Tusc2, Tumor suppressor 2, mitochondrial calcium regulator in Rattus norvegicus

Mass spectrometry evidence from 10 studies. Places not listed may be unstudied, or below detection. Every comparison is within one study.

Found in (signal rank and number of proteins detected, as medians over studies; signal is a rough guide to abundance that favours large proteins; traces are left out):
hippocampus: #2300 of 8000 (3 studies, 2100 to 4800)
cerebellum molecular layer: #2100 of 5100 (1 study)
cerebral cortex: #2300 of 3900 (1 study)
frontal cortex: #2900 of 5800 (2 studies, 2600 to 3200)
cerebellar white matter: #2700 of 4900 (1 study)
kidney: #3600 of 7600 (2 studies, 3100 to 4000)
neurointermediate lobe of pituitary: #4400 of 7800 (1 study)